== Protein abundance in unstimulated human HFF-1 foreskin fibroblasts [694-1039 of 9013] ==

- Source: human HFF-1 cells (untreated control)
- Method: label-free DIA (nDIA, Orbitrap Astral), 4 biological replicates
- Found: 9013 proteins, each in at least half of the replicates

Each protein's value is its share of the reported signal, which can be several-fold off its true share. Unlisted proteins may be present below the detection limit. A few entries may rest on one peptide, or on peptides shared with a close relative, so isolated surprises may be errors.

- DDX1 (ATP-dependent RNA helicase DDX1) — 0.022%
- SERPINB6 (Serpin B6) — 0.021%
- SETSIP (Protein SETSIP) — 0.021%
- PSMB3 (Proteasome subunit beta type-3) — 0.021%
- ATL3 (Atlastin-3) — 0.021%
- PSMD11 (26S proteasome non-ATPase regulatory subunit 11) — 0.021%
- ACADVL (Very long-chain specific acyl-CoA dehydrogenase, mitochondrial) — 0.021%
- CYC1 (Cytochrome c1, heme protein, mitochondrial) — 0.021%
- DDB1 (DNA damage-binding protein 1) — 0.021%
- RAB11B (Ras-related protein Rab-11B) — 0.021%
- YARS1 (Tyrosine--tRNA ligase, cytoplasmic) — 0.021%
- TWF1 (Twinfilin-1) — 0.021%
- FABP5 (Fatty acid-binding protein 5) — 0.021%
- SNX1 (Sorting nexin-1) — 0.021%
- COA6 (Cytochrome c oxidase assembly factor 6 homolog) — 0.021%
- EIF6 (Eukaryotic translation initiation factor 6) — 0.021%
- PSMD2 (26S proteasome non-ATPase regulatory subunit 2) — 0.021%
- BZW1 (eIF5-mimic protein 2) — 0.021%
- AKR1B1 (Aldo-keto reductase family 1 member B1) — 0.021%
- ACP1 (Low molecular weight phosphotyrosine protein phosphatase) — 0.021%
- PCDHGA3 (Protocadherin gamma-A3) — 0.021%, seen in 3 of 4
- PEPD (Xaa-Pro dipeptidase) — 0.021%
- AK3 (GTP:AMP phosphotransferase AK3, mitochondrial) — 0.021%
- PAICS (Bifunctional phosphoribosylaminoimidazole carboxylase/phosphoribosylaminoimidazole succinocarboxamide synthetase) — 0.021%
- SSRP1 (FACT complex subunit SSRP1) — 0.021%
- FH (Fumarate hydratase, mitochondrial) — 0.021%
- LIMS1 (LIM and senescent cell antigen-like-containing domain protein 1) — 0.021%
- COX6C (Cytochrome c oxidase subunit 6C) — 0.021%
- ACAA2 (3-ketoacyl-CoA thiolase, mitochondrial) — 0.021%
- PDAP1 (28 kDa heat- and acid-stable phosphoprotein) — 0.021%
- OXSR1 (Serine/threonine-protein kinase OSR1) — 0.021%
- PFN2 (Profilin-2) — 0.021%
- PPP2CA (Serine/threonine-protein phosphatase 2A catalytic subunit alpha isoform) — 0.021%
- SLC1A5 (Neutral amino acid transporter B(0)) — 0.021%
- SURF4 (Surfeit locus protein 4) — 0.021%
- CIRBP (Cold-inducible RNA-binding protein) — 0.021%
- AIMP2 (Aminoacyl tRNA synthase complex-interacting multifunctional protein 2) — 0.021%
- HSD17B12 (Very-long-chain 3-oxoacyl-CoA reductase) — 0.021%
- SRP9 (Signal recognition particle 9 kDa protein) — 0.02%
- LAP3 (Cytosol aminopeptidase) — 0.02%
- STAT1 (Signal transducer and activator of transcription 1-alpha/beta) — 0.02%
- NNMT (Nicotinamide N-methyltransferase) — 0.02%
- SNRPA (U1 small nuclear ribonucleoprotein A) — 0.02%
- CAPNS1 (Calpain small subunit 1) — 0.02%
- RTCB (RNA-splicing ligase RtcB homolog) — 0.02%
- CDV3 (Protein CDV3 homolog) — 0.02%
- AP1B1 (AP-1 complex subunit beta-1) — 0.02%
- PDLIM7 (PDZ and LIM domain protein 7) — 0.02%
- EIF5 (Eukaryotic translation initiation factor 5) — 0.02%
- USO1 (General vesicular transport factor p115) — 0.02%
- GNS (N-acetylglucosamine-6-sulfatase) — 0.02%
- PSMC4 (26S proteasome regulatory subunit 6B) — 0.02%
- SPCS2 (Signal peptidase complex subunit 2) — 0.02%
- TRIM28 (Transcription intermediary factor 1-beta) — 0.02%
- AIMP1 (Aminoacyl tRNA synthase complex-interacting multifunctional protein 1) — 0.02%
- RPL36AL (Ribosomal protein eL42-like) — 0.02%
- ERO1A (ERO1-like protein alpha) — 0.02%
- JPT1 (Jupiter microtubule associated homolog 1) — 0.02%
- ACOT7 (Cytosolic acyl coenzyme A thioester hydrolase) — 0.02%
- PAFAH1B1 (Platelet-activating factor acetylhydrolase IB subunit beta) — 0.02%
- PLOD1 (Procollagen-lysine,2-oxoglutarate 5-dioxygenase 1) — 0.02%
- LUC7L2 (Putative RNA-binding protein Luc7-like 2) — 0.02%
- SNX3 (Sorting nexin-3) — 0.02%
- GRHPR (Glyoxylate reductase/hydroxypyruvate reductase) — 0.02%
- SAR1A (Small COPII coat GTPase SAR1A) — 0.02%
- GALK1 (Galactokinase) — 0.02%
- HK1 (Hexokinase-1) — 0.02%
- PGLS (6-phosphogluconolactonase) — 0.02%
- RABAC1 (Prenylated Rab acceptor protein 1) — 0.02%
- ARPC1B (Actin-related protein 2/3 complex subunit 1B) — 0.019%
- HACD3 (Very-long-chain (3R)-3-hydroxyacyl-CoA dehydratase 3) — 0.019%
- AKR1C1 (Aldo-keto reductase family 1 member C1) — 0.019%
- GDI1 (Rab GDP dissociation inhibitor alpha) — 0.019%
- ETFA (Electron transfer flavoprotein subunit alpha, mitochondrial) — 0.019%
- EIF5B (Eukaryotic translation initiation factor 5B) — 0.019%
- TRAM1 (Translocating chain-associated membrane protein 1) — 0.019%
- COPG1 (Coatomer subunit gamma-1) — 0.019%
- FUBP1 (Far upstream element-binding protein 1) — 0.019%
- CTBP2 (C-terminal-binding protein 2) — 0.019%
- SPTBN1 (Spectrin beta chain, non-erythrocytic 1) — 0.019%
- PFDN1 (Prefoldin subunit 1) — 0.019%
- PSMC6 (26S proteasome regulatory subunit 10B) — 0.019%
- GLO1 (Lactoylglutathione lyase) — 0.019%
- SLIRP (SRA stem-loop-interacting RNA-binding protein, mitochondrial) — 0.019%
- ACTR1A (Alpha-centractin) — 0.019%
- ATOX1 (Copper transport protein ATOX1) — 0.019%
- LTA4H (Leukotriene A-4 hydrolase) — 0.019%
- TXNL1 (Thioredoxin-like protein 1) — 0.019%
- NAGK (N-acetyl-D-glucosamine kinase) — 0.019%
- TXNDC12 (Thioredoxin domain-containing protein 12) — 0.019%
- B2M (Beta-2-microglobulin) — 0.019%
- EIF2S1 (Eukaryotic translation initiation factor 2 subunit 1) — 0.019%
- BCLAF1 (Bcl-2-associated transcription factor 1) — 0.019%
- HSPH1 (Heat shock protein 105 kDa) — 0.019%
- ARL1 (ADP-ribosylation factor-like protein 1) — 0.019%
- TWF2 (Twinfilin-2) — 0.019%
- MAPK15 (Mitogen-activated protein kinase 15) — 0.019%
- SSR4 (Translocon-associated protein subunit delta) — 0.019%
- RAB14 (Ras-related protein Rab-14) — 0.019%
- PCMT1 (Protein-L-isoaspartate(D-aspartate) O-methyltransferase) — 0.019%
- LMAN2 (Vesicular integral-membrane protein VIP36) — 0.019%
- SQOR (Sulfide:quinone oxidoreductase, mitochondrial) — 0.019%
- SLC16A3 (Monocarboxylate transporter 4) — 0.019%
- NANS (N-acetylneuraminate-9-phosphate synthase) — 0.019%
- IFITM3 (Interferon-induced transmembrane protein 3) — 0.019%
- PFKP (ATP-dependent 6-phosphofructokinase, platelet type) — 0.019%
- RPL30 (Large ribosomal subunit protein eL30) — 0.019%
- AHSA1 (Activator of 90 kDa heat shock protein ATPase homolog 1) — 0.019%
- PFDN2 (Prefoldin subunit 2) — 0.019%
- DNM2 (Dynamin-2) — 0.019%
- EIF3K (Eukaryotic translation initiation factor 3 subunit K) — 0.018%
- LSM3 (U6 snRNA-associated Sm-like protein LSm3) — 0.018%
- PYGB (Glycogen phosphorylase, brain form) — 0.018%
- ATP1B3 (Sodium/potassium-transporting ATPase subunit beta-3) — 0.018%
- FUNDC2 (FUN14 domain-containing protein 2) — 0.018%
- SCRN1 (Secernin-1) — 0.018%
- REXO2 (Oligoribonuclease, mitochondrial) — 0.018%
- CYFIP1 (Cytoplasmic FMR1-interacting protein 1) — 0.018%
- CAT (Catalase) — 0.018%
- KRT6A (Keratin, type II cytoskeletal 6A) — 0.018%
- CRYZ (Quinone oxidoreductase) — 0.018%
- FEN1 (Flap endonuclease 1) — 0.018%
- SNRPA1 (U2 small nuclear ribonucleoprotein A') — 0.018%
- HNRNPA0 (Heterogeneous nuclear ribonucleoprotein A0) — 0.018%
- GART (Trifunctional purine biosynthetic protein adenosine-3) — 0.018%
- AKAP12 (A-kinase anchor protein 12) — 0.018%
- DYNLRB1 (Dynein light chain roadblock-type 1) — 0.018%
- EPRS1 (Bifunctional glutamate/proline--tRNA ligase) — 0.018%
- GFPT1 (Glutamine--fructose-6-phosphate aminotransferase [isomerizing] 1) — 0.018%
- DLD (Dihydrolipoyl dehydrogenase, mitochondrial) — 0.018%
- ERP44 (Endoplasmic reticulum resident protein 44) — 0.018%
- TRA2B (Transformer-2 protein homolog beta) — 0.018%
- GSTK1 (Glutathione S-transferase kappa 1) — 0.018%
- CMPK1 (UMP-CMP kinase) — 0.018%
- KARS1 (Lysine--tRNA ligase) — 0.018%
- FBLL1 (RNA 2'-O-methyltransferase FBLL1) — 0.018%
- COL6A1 (Collagen alpha-1(VI) chain) — 0.018%
- SLC25A11 (Mitochondrial 2-oxoglutarate/malate carrier protein) — 0.018%
- SEC23A (Protein transport protein Sec23A) — 0.018%
- QARS1 (Glutamine--tRNA ligase) — 0.018%
- EFTUD2 (116 kDa U5 small nuclear ribonucleoprotein component) — 0.018%
- GLS (Glutaminase kidney isoform, mitochondrial) — 0.018%
- ATP1A2 (Sodium/potassium-transporting ATPase subunit alpha-2) — 0.018%
- ATP5F1D (ATP synthase F(1) complex subunit delta, mitochondrial) — 0.018%
- PSMD1 (26S proteasome non-ATPase regulatory subunit 1) — 0.018%
- SIX5 (Homeobox protein SIX5) — 0.018%
- PDCD5 (Programmed cell death protein 5) — 0.018%
- GSR (Glutathione reductase, mitochondrial) — 0.018%
- ATP5MF (ATP synthase F(0) complex subunit f, mitochondrial) — 0.018%
- CPNE3 (Copine-3) — 0.018%
- REEP5 (Receptor expression-enhancing protein 5) — 0.018%
- COL6A3 (Collagen alpha-3(VI) chain) — 0.017%
- ALYREF (THO complex subunit 4) — 0.017%
- TMED5 (Transmembrane emp24 domain-containing protein 5) — 0.017%
- LMAN1 (Protein ERGIC-53) — 0.017%
- RAB35 (Ras-related protein Rab-35) — 0.017%
- ELOB (Elongin-B) — 0.017%
- COPE (Coatomer subunit epsilon) — 0.017%
- RAB6B (Ras-related protein Rab-6B) — 0.017%
- BLMH (Bleomycin hydrolase) — 0.017%
- DBNL (Drebrin-like protein) — 0.017%
- GSPT1 (Eukaryotic peptide chain release factor GTP-binding subunit ERF3A) — 0.017%
- PI4KA (Phosphatidylinositol 4-kinase alpha) — 0.017%
- HINT1 (Adenosine 5'-monophosphoramidase HINT1) — 0.017%
- NUDT21 (Cleavage and polyadenylation specificity factor subunit 5) — 0.017%
- HADH (Hydroxyacyl-coenzyme A dehydrogenase, mitochondrial) — 0.017%
- PITPNB (Phosphatidylinositol transfer protein beta isoform) — 0.017%
- ELAVL1 (ELAV-like protein 1) — 0.017%
- KRT18 (Keratin, type I cytoskeletal 18) — 0.017%
- G3BP1 (Ras GTPase-activating protein-binding protein 1) — 0.017%
- SBDS (Ribosome maturation protein SBDS) — 0.017%
- UFM1 (Ubiquitin-fold modifier 1) — 0.017%
- CAPNS2 (Calpain small subunit 2) — 0.017%
- ITGA2 (Integrin alpha-2) — 0.017%
- ATP5PF (ATP synthase peripheral stalk subunit F6, mitochondrial) — 0.017%
- PSMD14 (26S proteasome non-ATPase regulatory subunit 14) — 0.017%
- NSF (Vesicle-fusing ATPase) — 0.017%
- SNAP91 (Clathrin coat assembly protein AP180) — 0.017%
- FABP3 (Fatty acid-binding protein, heart) — 0.017%
- SF3B1 (Splicing factor 3B subunit 1) — 0.017%
- SRPRB (Signal recognition particle receptor subunit beta) — 0.017%
- SYNE1 (Nesprin-1) — 0.017%
- S100A16 (Protein S100-A16) — 0.017%
- OAT (Ornithine aminotransferase, mitochondrial) — 0.017%
- PSMB7 (Proteasome subunit beta type-7) — 0.017%
- TARDBP (TAR DNA-binding protein 43) — 0.017%
- ATP5PD (ATP synthase peripheral stalk subunit d, mitochondrial) — 0.017%
- HDGFL2 (Hepatoma-derived growth factor-related protein 2) — 0.017%
- SRRM2 (Serine/arginine repetitive matrix protein 2) — 0.017%
- FLII (Protein flightless-1 homolog) — 0.017%
- HPRT1 (Hypoxanthine-guanine phosphoribosyltransferase) — 0.017%
- NMT1 (Glycylpeptide N-tetradecanoyltransferase 1) — 0.017%
- ATP6V0C (V-type proton ATPase 16 kDa proteolipid subunit c) — 0.017%
- RPL32 (Large ribosomal subunit protein eL32) — 0.017%
- CPSF6 (Cleavage and polyadenylation specificity factor subunit 6) — 0.017%
- SNRPE (Small nuclear ribonucleoprotein E) — 0.017%
- COL12A1 (Collagen alpha-1(XII) chain) — 0.017%
- VPS4B (Vacuolar protein sorting-associated protein 4B) — 0.017%
- DEK (Protein DEK) — 0.017%
- LRPPRC (Leucine-rich PPR motif-containing protein, mitochondrial) — 0.017%
- ATP6V0D1 (V-type proton ATPase subunit d 1) — 0.017%
- PTPA (Serine/threonine-protein phosphatase 2A activator) — 0.017%
- SEC13 (Protein SEC13 homolog) — 0.017%
- GTF2I (General transcription factor II-I) — 0.017%
- EIF3J (Eukaryotic translation initiation factor 3 subunit J) — 0.017%
- BAX (Apoptosis regulator BAX) — 0.017%
- LXN (Latexin) — 0.017%
- SORD (Sorbitol dehydrogenase) — 0.017%
- AP3B1 (AP-3 complex subunit beta-1) — 0.016%
- BTF3 (Transcription factor BTF3) — 0.016%
- TNPO2 (Transportin-2) — 0.016%
- IDE (Insulin-degrading enzyme) — 0.016%
- HNRNPF (Heterogeneous nuclear ribonucleoprotein F) — 0.016%
- UBE2N (Ubiquitin-conjugating enzyme E2 N) — 0.016%
- LRPAP1 (Alpha-2-macroglobulin receptor-associated protein) — 0.016%
- JPT2 (Jupiter microtubule associated homolog 2) — 0.016%
- QDPR (Dihydropteridine reductase) — 0.016%
- SFXN1 (Sideroflexin-1) — 0.016%
- SCARB2 (Lysosome membrane protein 2) — 0.016%
- LMO7 (LIM domain only protein 7) — 0.016%
- PPP1CC (Serine/threonine-protein phosphatase PP1-gamma catalytic subunit) — 0.016%
- FBL (rRNA 2'-O-methyltransferase fibrillarin) — 0.016%
- UQCRC2 (Cytochrome b-c1 complex subunit 2, mitochondrial) — 0.016%
- EIF2S2 (Eukaryotic translation initiation factor 2 subunit 2) — 0.016%
- MYO1B (Unconventional myosin-Ib) — 0.016%
- RAB1A (Ras-related protein Rab-1A) — 0.016%
- NEDD8 (Ubiquitin-like protein NEDD8) — 0.016%
- VKORC1L1 (Vitamin K epoxide reductase complex subunit 1-like protein 1) — 0.016%
- GPNMB (Transmembrane glycoprotein NMB) — 0.016%
- PSMB4 (Proteasome subunit beta type-4) — 0.016%
- SNRPD1 (Small nuclear ribonucleoprotein Sm D1) — 0.016%
- CRTAP (Cartilage-associated protein) — 0.016%
- LARS1 (Leucine--tRNA ligase, cytoplasmic) — 0.016%
- CARS1 (Cysteine--tRNA ligase, cytoplasmic) — 0.016%
- EMD (Emerin) — 0.016%
- CTBP1 (C-terminal-binding protein 1) — 0.016%
- COL6A2 (Collagen alpha-2(VI) chain) — 0.016%
- FDXR (NADPH:adrenodoxin oxidoreductase, mitochondrial) — 0.016%
- HNRNPR (Heterogeneous nuclear ribonucleoprotein R) — 0.016%
- AIFM1 (Apoptosis-inducing factor 1, mitochondrial) — 0.016%
- PSMD5 (26S proteasome non-ATPase regulatory subunit 5) — 0.016%
- LUC7L (Putative RNA-binding protein Luc7-like 1) — 0.016%
- SLC3A2 (Amino acid transporter heavy chain SLC3A2) — 0.016%
- POTEKP (Putative beta-actin-like protein 3) — 0.016%
- GOT1 (Aspartate aminotransferase, cytoplasmic) — 0.016%
- API5 (Apoptosis inhibitor 5) — 0.016%
- MRPS23 (Small ribosomal subunit protein mS23) — 0.016%
- LRP1 (Prolow-density lipoprotein receptor-related protein 1) — 0.016%
- HYOU1 (Hypoxia up-regulated protein 1) — 0.016%
- EHD4 (EH domain-containing protein 4) — 0.016%
- ODF2L (Protein BCAP) — 0.016%
- UQCRQ (Cytochrome b-c1 complex subunit 8) — 0.015%
- TNPO1 (Transportin-1) — 0.015%
- EIF4G2 (Eukaryotic translation initiation factor 4 gamma 2) — 0.015%
- PRMT5 (Protein arginine N-methyltransferase 5) — 0.015%
- UBE2K (Ubiquitin-conjugating enzyme E2 K) — 0.015%
- ADD1 (Alpha-adducin) — 0.015%
- RBM14 (RNA-binding protein 14) — 0.015%
- TMED2 (Transmembrane emp24 domain-containing protein 2) — 0.015%
- SLC25A24 (Mitochondrial adenyl nucleotide antiporter SLC25A24) — 0.015%
- SLC25A1 (Tricarboxylate transport protein, mitochondrial) — 0.015%
- RANBP1 (Ran-specific GTPase-activating protein) — 0.015%
- BZW2 (eIF5-mimic protein 1) — 0.015%
- G3BP2 (Ras GTPase-activating protein-binding protein 2) — 0.015%
- ABHD14B (Putative protein-lysine deacylase ABHD14B) — 0.015%
- PSPC1 (Paraspeckle component 1) — 0.015%
- IGF2BP2 (Insulin-like growth factor 2 mRNA-binding protein 2) — 0.015%
- CAP2 (Adenylyl cyclase-associated protein 2) — 0.015%
- CFAP46 (Cilia- and flagella-associated protein 46) — 0.015%
- TMOD3 (Tropomodulin-3) — 0.015%
- DCUN1D4 (DCN1-like protein 4) — 0.015%
- PAFAH1B3 (Platelet-activating factor acetylhydrolase IB subunit alpha1) — 0.015%
- TARS1 (Threonine--tRNA ligase 1, cytoplasmic) — 0.015%
- RAB6A (Ras-related protein Rab-6A) — 0.015%
- N4BP1 (NEDD4-binding protein 1) — 0.015%
- PRMT8 (Protein arginine N-methyltransferase 8) — 0.015%
- GNA11 (Guanine nucleotide-binding protein subunit alpha-11) — 0.015%
- ARL3 (ADP-ribosylation factor-like protein 3) — 0.015%
- EMILIN1 (EMILIN-1) — 0.015%
- CCT6B (T-complex protein 1 subunit zeta-2) — 0.015%
- MTPN (Myotrophin) — 0.015%
- LLPH (Protein LLP homolog) — 0.015%
- PPP1R7 (Protein phosphatase 1 regulatory subunit 7) — 0.015%
- STRAP (Serine-threonine kinase receptor-associated protein) — 0.015%
- ARPC5L (Actin-related protein 2/3 complex subunit 5-like protein) — 0.015%
- EPS8L2 (Epidermal growth factor receptor kinase substrate 8-like protein 2) — 0.015%
- SDHB (Succinate dehydrogenase [ubiquinone] iron-sulfur subunit, mitochondrial) — 0.015%
- THBS1 (Thrombospondin-1) — 0.015%
- FARSA (Phenylalanine--tRNA ligase alpha subunit) — 0.015%
- AP2M1 (AP-2 complex subunit mu) — 0.015%
- SELENBP1 (Methanethiol oxidase) — 0.015%
- DHCR24 (Delta(24)-sterol reductase) — 0.015%
- EEA1 (Early endosome antigen 1) — 0.015%
- ATP5F1E/ATP5F1EP2 (ATP synthase F(1) complex subunit epsilon, mitochondrial) — 0.015%
- PDHB (Pyruvate dehydrogenase E1 component subunit beta, mitochondrial) — 0.015%
- MAP1LC3B2/MAP1LC3B (Microtubule-associated protein 1 light chain 3 beta 2) — 0.015%
- RAB10 (Ras-related protein Rab-10) — 0.015%
- FARSB (Phenylalanine--tRNA ligase beta subunit) — 0.015%
- EIF3H (Eukaryotic translation initiation factor 3 subunit H) — 0.015%
- NUDC (Nuclear migration protein nudC) — 0.015%
- ACO2 (Aconitate hydratase, mitochondrial) — 0.015%
- SNTB2 (Beta-2-syntrophin) — 0.015%
- EIF3D (Eukaryotic translation initiation factor 3 subunit D) — 0.015%
- LYPLA1 (Acyl-protein thioesterase 1) — 0.015%
- EIF1B (Eukaryotic translation initiation factor 1b) — 0.015%
- DDX50 (ATP-dependent RNA helicase DDX50) — 0.015%
- DYNC1LI1 (Cytoplasmic dynein 1 light intermediate chain 1) — 0.015%
- AHCYL1 (S-adenosylhomocysteine hydrolase-like protein 1) — 0.015%
- PRPF8 (Pre-mRNA-processing-splicing factor 8) — 0.015%
- PSME2 (Proteasome activator complex subunit 2) — 0.015%
- NUP93 (Nuclear pore complex protein Nup93) — 0.015%
- PSMD8 (26S proteasome non-ATPase regulatory subunit 8) — 0.015%
- HIBADH (3-hydroxyisobutyrate dehydrogenase, mitochondrial) — 0.014%
- EIF4A3 (Eukaryotic initiation factor 4A-III) — 0.014%
- MIEN1 (Migration and invasion enhancer 1) — 0.014%
- NEK7 (Serine/threonine-protein kinase Nek7) — 0.014%
- HNRNPAB (Heterogeneous nuclear ribonucleoprotein A/B) — 0.014%
- TUBA1C (Tubulin alpha-1C chain) — 0.014%
- KRT14 (Keratin, type I cytoskeletal 14) — 0.014%
- ALDH18A1 (Delta-1-pyrroline-5-carboxylate synthase) — 0.014%
- SRRT (Serrate RNA effector molecule homolog) — 0.014%
- RAB23 (Ras-related protein Rab-23) — 0.014%
- U2SURP (U2 snRNP-associated SURP motif-containing protein) — 0.014%
- PTRHD1 (Putative peptidyl-tRNA hydrolase PTRHD1) — 0.014%
- ACYP1 (Acylphosphatase-1) — 0.014%
- DPP3 (Dipeptidyl peptidase 3) — 0.014%
- AP2S1 (AP-2 complex subunit sigma) — 0.014%
- PAK2 (Serine/threonine-protein kinase PAK 2) — 0.014%
- SET (Protein SET) — 0.014%
- CRIP1 (Cysteine-rich protein 1) — 0.014%
- MAP1B (Microtubule-associated protein 1B) — 0.014%
- VAMP3 (Vesicle-associated membrane protein 3) — 0.014%
- NDUFS5 (NADH dehydrogenase [ubiquinone] iron-sulfur protein 5) — 0.014%
- MARS1 (Methionine--tRNA ligase, cytoplasmic) — 0.014%
- RRAS2 (Ras-related protein R-Ras2) — 0.014%
- PRPS1 (Ribose-phosphate pyrophosphokinase 1) — 0.014%
- XRN2 (5'-3' exoribonuclease 2) — 0.014%
- DDAH1 (N(G),N(G)-dimethylarginine dimethylaminohydrolase 1) — 0.014%
- SRSF6 (Serine/arginine-rich splicing factor 6) — 0.014%
- ADK (Adenosine kinase) — 0.014%
- APEH (Acylamino-acid-releasing enzyme) — 0.014%
- CAST (Calpastatin) — 0.014%
- SMIM20 (Small integral membrane protein 20) — 0.014%
- NDUFS3 (NADH dehydrogenase [ubiquinone] iron-sulfur protein 3, mitochondrial) — 0.014%
- ILK (Scaffold protein ILK) — 0.014%
- ACO1 (Cytoplasmic aconitate hydratase) — 0.014%